Glycine max GLYMA_04G226400, PHB domain-containing protein

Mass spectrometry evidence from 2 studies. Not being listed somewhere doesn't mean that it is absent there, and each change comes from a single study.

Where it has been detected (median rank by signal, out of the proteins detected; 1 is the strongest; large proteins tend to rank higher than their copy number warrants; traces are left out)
root [no. 1300 of 5500 (1 study)]
leaf [no. 4600 of 7200 (1 study)]

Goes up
roots including hypocotyl of 4-day-old soybean seedlings, cultivar Enrei; flooding (2 days) vs non-flooded, in wild type: 1.9× (n=3)